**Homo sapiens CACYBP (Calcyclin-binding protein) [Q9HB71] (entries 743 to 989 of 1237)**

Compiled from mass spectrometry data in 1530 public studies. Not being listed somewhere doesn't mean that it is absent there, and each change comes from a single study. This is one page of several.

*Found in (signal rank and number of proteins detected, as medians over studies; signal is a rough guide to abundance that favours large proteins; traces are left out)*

subcutaneous adipose tissue: rank 1400 of 3900 (3 studies, 580 to 1900)
iPSC-derived skeletal muscle cells: rank 750 of 1200 (1 study)
prostate: rank 1500 of 4700 (2 studies, 1400 to 1700)
sperm: rank 1300 of 3300 (8 studies, middle half 1100 to 1500)
left ventricle myocardium: rank 1200 of 2700 (2 studies, 910 to 1400)
oral squamous cell carcinoma: rank 1500 of 4600 (1 study)
placenta: rank 1000 of 2100 (2 studies, 600 to 1400)
blood outgrowth endothelial cells: rank 2000 of 8300 (1 study)
tear fluid: rank 1200 of 3000 (5 studies, 790 to 2100)
cartilage chondrocytes: rank 1200 of 3100 (1 study)
bronchoalveolar lavage fluid: rank 1000 of 2000 (3 studies, 710 to 1100)
medulla oblongata: rank 1200 of 2900 (1 study)
carotid atherosclerotic plaque: rank 1300 of 3000 (2 studies, 1100 to 1400)
B cells: rank 1200 of 2900 (3 studies, 780 to 1800)
intestinal epithelial cell monolayers: rank 1700 of 5500 (1 study)
thoracic aorta: rank 1900 of 6800 (1 study)
VM-Cub-1 cells: rank 1200 of 2400 (1 study)
iPSC-derived neural stem cells (Homo sapiens with Dengue virus): rank 910 of 1500 (1 study)
CHP-212 cells: rank 1000 of 1900 (1 study)
iPSC-derived neural stem cells (Homo sapiens with Zika virus): rank 920 of 1500 (1 study)
visceral adipose tissue: rank 1100 of 2000 (2 studies, 460 to 1700)
pancreatic tumor stroma: rank 1000 of 1900 (1 study)
primary hepatocytes: rank 1700 of 4900 (3 studies, 1200 to 2100)
intermediate monocytes: rank 1500 of 4100 (1 study)
RMG-1 cells: rank 1200 of 2500 (1 study)
menstrual blood-derived mesenchymal stem cells: rank 860 of 1300 (1 study)
adipocytes: rank 1500 of 3700 (2 studies, 670 to 2300)
entorhinal cortex: rank 1700 of 4800 (1 study)
colon mucosa: rank 1500 of 3700 (4 studies, 1200 to 1600)
adrenal gland: rank 2000 of 6300 (3 studies, 1800 to 2000)
skin mast cells: rank 1300 of 2900 (1 study)
left atrium: rank 1800 of 5300 (1 study)
liver: rank 1700 of 4800 (18 studies, middle half 1300 to 2100)
motor cortex: rank 1400 of 3000 (1 study)
pleura: rank 1900 of 5500 (1 study)
adipose tissue mast cells: rank 1400 of 3000 (1 study)
BJ fibroblasts: rank 1300 of 2500 (1 study)
left ventricle: rank 1800 of 5000 (5 studies, 1700 to 2300)
jejunal enterocytes: rank 2000 of 6200 (1 study)
iPSC-derived neural stem cells: rank 990 of 1500 (1 study)
HBLAK cells: rank 1300 of 2400 (1 study)
cortical plate: rank 1300 of 2600 (1 study)
SW1710 cells: rank 1300 of 2500 (1 study)
meninges: rank 1400 of 2800 (2 studies, 840 to 1900)
skin: rank 1600 of 3600 (8 studies, middle half 1400 to 2100)
skull bone marrow: rank 1700 of 4300 (1 study)
brown adipocytes: rank 1400 of 3100 (1 study)
proximal tubular epithelial cells: rank 2100 of 6400 (1 study)
sensorimotor cortex: rank 1500 of 3200 (1 study)
hepatocyte spheroids: rank 1500 of 3200 (3 studies, 1300 to 1700)
hepatocytes: rank 1700 of 4100 (7 studies, 1400 to 2900)
pheochromocytoma cells: rank 1600 of 3600 (1 study)
medulloblastoma: rank 2300 of 7700 (2 studies, 810 to 3900)
heart: rank 1600 of 3500 (2 studies)
temporal cortex: rank 1900 of 4800 (2 studies, 1100 to 2600)
patient-derived tumoroids: rank 2200 of 6600 (1 study)
bone marrow mesenchymal stromal cells: rank 1900 of 4800 (2 studies, 1700 to 2100)
esophageal epithelium: rank 1400 of 2500 (1 study)
infrarenal aorta: rank 1300 of 2300 (1 study)
exocrine pancreas: rank 2100 of 5800 (2 studies, 1800 to 2400)
skeletal muscle: rank 1800 of 4200 (5 studies, 820 to 3400)
skin tumor: rank 2300 of 6500 (1 study)
middle temporal gyrus: rank 1600 of 3200 (1 study)
synovial membrane: rank 2400 of 7000 (1 study)
honeycomb cyst airway: rank 1700 of 3500 (1 study)
fibroblasts (Homo sapiens with Human betaherpesvirus 5): rank 2300 of 6900 (1 study)
iPSC-derived astrocytes: rank 2300 of 6800 (4 studies, 1400 to 2500)
rectal cancer: rank 1800 of 4000 (1 study)
melanoma tumor: rank 1500 of 2700 (1 study)
HepaRG cells: rank 1400 of 2200 (2 studies, 1300 to 1400)
epidermal keratinocytes: rank 1600 of 2900 (3 studies, 740 to 2000)
choroid plexus organoids: rank 2400 of 6300 (1 study)
mitral valve: rank 1600 of 3000 (1 study)
intracellular in epithelial cells (Pseudomonas aeruginosa with Homo sapiens): rank 2000 of 4200 (1 study)
epidermis: rank 1600 of 2600 (1 study)
ReN-derived astrocytes: rank 1500 of 2300 (1 study)
thyroid gland: rank 2000 of 4100 (2 studies, 1700 to 2400)
iris: rank 1700 of 2800 (1 study)
muscle-tendon tissue: rank 1700 of 3000 (1 study)
colon submucosa/wall: rank 1800 of 3000 (1 study)
pancreatic neuroendocrine neoplasm: rank 2700 of 7000 (1 study)
thyroid: rank 1500 of 2200 (1 study)
temporal artery: rank 2200 of 4200 (1 study)
kidney tubulointerstitium: rank 2800 of 6800 (1 study)
SGBS preadipocytes: rank 1700 of 2600 (1 study)
N/TERT-1 keratinocytes: rank 2800 of 6900 (1 study)
kidney tubules: rank 2400 of 5000 (1 study)
soleus muscle: rank 2100 of 3600 (1 study)
fibroblastic foci: rank 1800 of 2700 (1 study)
femoral artery: rank 2100 of 3600 (1 study)
induced hepatocytes: rank 2700 of 5900 (1 study)
placental villi: rank 2000 of 3200 (1 study)
occipital artery: rank 2400 of 4200 (1 study)
placental villi (Homo sapiens with Zika virus): rank 2100 of 3200 (1 study)
craniopharyngioma: rank 2300 of 3600 (1 study)
right atrial appendage: rank 2400 of 3900 (1 study)
cultured adipocytes: rank 3000 of 6000 (1 study)
interventricular septum: rank 2900 of 5400 (1 study)
aortic valve: rank 2600 of 3800 (1 study)
medulloblastoma tumor: rank 3900 of 8300 (1 study)

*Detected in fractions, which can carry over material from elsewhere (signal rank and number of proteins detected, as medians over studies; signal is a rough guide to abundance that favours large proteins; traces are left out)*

NCI-H358 cells in decellularized lung scaffold, extracellular matrix extract (Homo sapiens with Rattus norvegicus): rank 97 of 3000 (1 study)
K562 cells, lysosomal insoluble fraction: rank 120 of 3600 (1 study)
MIA PaCa-2 cells, soluble fraction: rank 110 of 2000 (1 study)
HEK293F cells, cytosol: rank 140 of 2900 (1 study)
MDA-MB-231 cells, nucleus: rank 180 of 4600 (1 study)
C-33 A cells, cytoplasm: rank 130 of 2300 (1 study)
LS1034 cells, culture medium: rank 220 of 5700 (1 study)
BLaER1 cells, chromatin: rank 200 of 4800 (1 study)
aorta, heparin cation exchange peak: rank 130 of 1900 (1 study)
KM12L4a cells, culture medium: rank 160 of 2700 (1 study)
apoptotic bodies, extracellular vesicles: rank 140 of 2200 (1 study)
OE21 cells, culture medium: rank 110 of 1200 (1 study)
Huh7 cells, cytoplasm: rank 240 of 5700 (1 study)
K562 cells, NP-40-soluble fraction: rank 250 of 5400 (1 study)
MDA-MB-231 cells, sheddome supernatant: rank 160 of 2100 (1 study)
MDA-MB-231 cells, cytosol: rank 220 of 4200 (1 study)
HD-MB03 cells, nucleus: rank 160 of 2200 (1 study)
HCT116 cells, culture medium: rank 180 of 2400 (2 studies, 130 to 240)
brain microvascular endothelial cells, culture medium: rank 160 of 1700 (1 study)
MCF-7 cells, culture medium: rank 92 of 580 (1 study)
MIA PaCa-2 cells, culture medium: rank 190 of 2500 (3 studies, 180 to 210)
RKO cells, culture medium: rank 180 of 2200 (1 study)
THP-1 cells, culture medium: rank 170 of 2000 (1 study)
HEK293T cells, FUS droplets: rank 200 of 2400 (1 study)
JEG-3 cells, extracellular vesicles (Homo sapiens with Zika virus): rank 170 of 1600 (1 study)
HEK293F cells, cytoplasm: rank 340 of 5700 (1 study)
H1703 cells, culture medium: rank 150 of 1100 (1 study)
HEK293 cells, cytosol: rank 210 of 2200 (2 studies, 200 to 220)
fibroblasts, cytosol (Homo sapiens with Murine respirovirus): rank 350 of 5900 (1 study)
U937 cells, culture medium: rank 210 of 2100 (1 study)
Expi293F cells, extracellular vesicles: rank 240 of 2900 (1 study)
HEK293F cells, sucrose cushion pellet: rank 210 of 2000 (1 study)
naive pluripotent stem cells, chromatin: rank 350 of 5600 (1 study)
SW1573 cells, culture medium: rank 150 of 970 (1 study)
SU-DHL-5 cells, chromatin: rank 280 of 3400 (1 study)
MDS-L cells, nucleus: rank 230 of 2400 (1 study)
LoVo cells, culture medium: rank 220 of 2100 (1 study)
fibroblasts, cytosol: rank 380 of 6100 (1 study)
3D bone model, culture medium: rank 230 of 2300 (1 study)
COLO 205 cells, culture medium: rank 240 of 2200 (1 study)
HEK293 cells, soluble fraction: rank 330 of 4300 (1 study)
H522 cells, culture medium: rank 180 of 1300 (1 study)
K562 cells, lysosomes: rank 310 of 3700 (1 study)
MEG-01 cells, secretome: rank 250 of 2300 (1 study)
neuroblastoma tumoroids, culture medium: rank 180 of 1200 (1 study)
SUIT-2 cells, culture medium: rank 230 of 1900 (1 study)
KG-1a cells, SMA-resistant membranes: rank 270 of 2700 (1 study)
pancreatic cells, culture medium: rank 100 of 370 (1 study)
N/TERT keratinocytes, cell surface: rank 290 of 2800 (1 study)
PANC-1 cells, culture medium: rank 260 of 2200 (2 studies, 170 to 340)
H2228 cells, culture medium: rank 210 of 1300 (1 study)
glioblastoma cells, culture medium: rank 280 of 2300 (2 studies, 260 to 290)
U2OS cells, mitochondrial membranes: rank 350 of 3600 (1 study)
pancreatic cancer cell lines, culture medium: rank 380 of 4100 (1 study)
HNSCC cell lines, culture medium: rank 330 of 3000 (1 study)
IMR-5 cells, plasma membrane: rank 400 of 4500 (1 study)
NCI-H2081 cells, culture medium: rank 230 of 1400 (1 study)
HT-29 cells, culture medium: rank 280 of 2200 (1 study)
KE-37 cells, centrosomes: rank 340 of 3000 (1 study)
colorectal cancer cell lines, culture medium: rank 400 of 4100 (1 study)
SW480 cells, culture medium: rank 370 of 3700 (2 studies, 360 to 390)
MDA-MB-231 cells, membranes: rank 410 of 4300 (1 study)
pancreatic ductal adenocarcinoma cells, secretome: rank 360 of 3100 (1 study)
pancreatic cancer cell lines, cell surface: rank 390 of 3600 (1 study)
16HBE14o- cells, microvesicles: rank 410 of 3800 (1 study)
THP-1 macrophages, culture medium: rank 230 of 1200 (2 studies, 140 to 320)
MIA PaCa-2 cells, membranes: rank 320 of 2300 (1 study)
HCT116 cells, membranes: rank 410 of 3800 (1 study)
MDA-MB-468 cells, culture medium: rank 340 of 2400 (1 study)
induced pluripotent stem cells, culture medium: rank 270 of 1600 (1 study)
HEK293T cells, culture medium: rank 270 of 1600 (1 study)
brain microvascular endothelial cells, extracellular vesicles: rank 370 of 2900 (1 study)
IMR-90 cells, soluble fraction: rank 600 of 7100 (1 study)
lung cancer cell lines, culture medium: rank 470 of 4100 (1 study)
H1975 cells, culture medium: rank 250 of 1200 (1 study)
HEK293T cells, microsomes: rank 590 of 6400 (1 study)
BEAS-2B cells, cytoplasm: rank 460 of 3800 (1 study)
MDA-MB-231 cells, culture medium: rank 360 of 2300 (4 studies, 130 to 480)
prostate cancer cells, culture medium: rank 450 of 3600 (2 studies, 240 to 660)
NBL-S cells, plasma membrane: rank 520 of 4800 (1 study)
ASC52telo cells, extracellular vesicles: rank 460 of 3700 (1 study)
SH-SY5Y cells, extracellular neuromelanin-like granules: rank 330 of 1900 (1 study)
tumoroids, culture medium: rank 210 of 760 (1 study)
C91/PL cells, virions (Homo sapiens with Human T-lymphotropic virus 1): rank 360 of 2100 (1 study)
SH-SY5Y cells, plasma membrane: rank 530 of 4600 (1 study)
NB-EBC1 cells, plasma membrane: rank 560 of 5000 (1 study)
H1650 cells, culture medium: rank 210 of 730 (1 study)
Kelly cells, plasma membrane: rank 460 of 3400 (1 study)
JEG-3 cells, extracellular vesicles: rank 320 of 1600 (1 study)
fibroblasts, organelles: rank 660 of 6700 (1 study)
HEK293 cells, nucleus: rank 280 of 1200 (1 study)
KU812 cells, RNA-binding proteome: rank 300 of 1400 (1 study)
Man-13 embryonic stem cells, culture medium: rank 390 of 2300 (1 study)
MOLM-14 cells, extracellular vesicles: rank 440 of 2800 (1 study)
HEK293 cells, culture medium: rank 420 of 2500 (1 study)
fibroblasts, culture medium: rank 300 of 1300 (1 study)
Jurkat cells, extracellular vesicles: rank 530 of 4100 (2 studies, 320 to 750)
HEK293T cells, extracellular vesicles: rank 540 of 4200 (1 study)
HS-5 cells, culture medium: rank 370 of 1900 (1 study)
breast cancer cell lines, culture medium: rank 320 of 1500 (1 study)
fibroblasts, organelles (Homo sapiens with Murine respirovirus): rank 700 of 6700 (1 study)
brain, total lysate: rank 280 of 1100 (1 study)
WI-26 fibroblasts, culture medium: rank 380 of 2000 (1 study)
A431 cells, culture medium: rank 290 of 1100 (1 study)
pancreatic cancer cells, culture medium: rank 320 of 1300 (1 study)
MCF-7 cells, extracellular vesicles: rank 400 of 2100 (3 studies, 390 to 670)
RPMI 8226 cells, cell surface: rank 370 of 1700 (1 study)
brain, extracellular matrix: rank 310 of 1200 (1 study)
16HBE14o- cells, microvesicles (Homo sapiens with Mycobacteroides abscessus): rank 600 of 4500 (1 study)
colorectal cancer organoids, culture medium: rank 540 of 3700 (1 study)
HCT116 cells, cytoplasm: rank 490 of 3000 (2 studies, 420 to 560)
NLF cells, plasma membrane: rank 600 of 4300 (1 study)
angular gyrus, Sarkosyl-soluble fraction: rank 580 of 4000 (1 study)
HL-60 cells, SMA-resistant membranes: rank 340 of 1400 (1 study)
RPE1 cells, DNA-protein cross-links: rank 430 of 2200 (1 study)
LN-308 cells, culture medium: rank 300 of 1100 (1 study)
HPDE cells, culture medium: rank 410 of 2000 (1 study)
pancreatic cancer stem cells, culture medium: rank 340 of 1400 (1 study)
AC16 cells, extracellular vesicles: rank 420 of 2000 (1 study)
fetal cortex cerebroids, cellular CHAPS-soluble fraction: rank 500 of 2700 (1 study)
dental pulp stem cells, culture medium: rank 460 of 2300 (1 study)
brain, sarkosyl-insoluble fraction: rank 480 of 2500 (1 study)
HCC4018 cells, culture medium: rank 370 of 1500 (1 study)
Huh7 cells, culture medium: rank 370 of 1400 (1 study)
Ewing sarcoma xenograft tumors, plasma membrane (Homo sapiens with Mus musculus): rank 430 of 1800 (1 study)
SK-N-BE(2)-C cells, plasma membrane: rank 700 of 4900 (1 study)
PC-3 cells, membranes: rank 680 of 4600 (1 study)
kidney organoids, cellular fraction: rank 650 of 4100 (1 study)
NCCIT cells, membranes: rank 600 of 3400 (1 study)
Jurkat cells, nucleus: rank 450 of 1900 (1 study)
cerebral cortex, sarkosyl-insoluble fraction: rank 450 of 1800 (1 study)
HBEC34-KT cells, culture medium: rank 740 of 5000 (1 study)
SH-SY5Y cells, mitochondria: rank 580 of 3000 (1 study)
NGP cells, plasma membrane: rank 790 of 5500 (1 study)
seminal plasma, extracellular vesicles: rank 510 of 2200 (1 study)
L363 cells, cell surface: rank 600 of 3000 (1 study)
HL-60 cells, nucleus: rank 480 of 1900 (1 study)
iPSC-derived motor neurons, synaptosomes: rank 640 of 3300 (1 study)
iPSC-derived cortical neurons, insoluble fraction: rank 630 of 3200 (1 study)
frontal cortex, aggregate-depleted supernatant: rank 440 of 1500 (1 study)
BEAS-2B cells, nucleus: rank 670 of 3600 (1 study)
A549 cells, early endosomes (Homo sapiens with Influenza A virus): rank 970 of 7400 (1 study)
iPSC-derived cardiac fibroblast matrix, decellularized extracellular matrix: rank 860 of 5700 (1 study)
PC-3 cells, extracellular vesicles: rank 690 of 3600 (1 study)
pancreatic cancer cell lines, nucleus: rank 620 of 2800 (1 study)
HCT116 cells, extracellular vesicles: rank 500 of 1800 (1 study)
Caco-2 cells, culture medium: rank 540 of 2200 (1 study)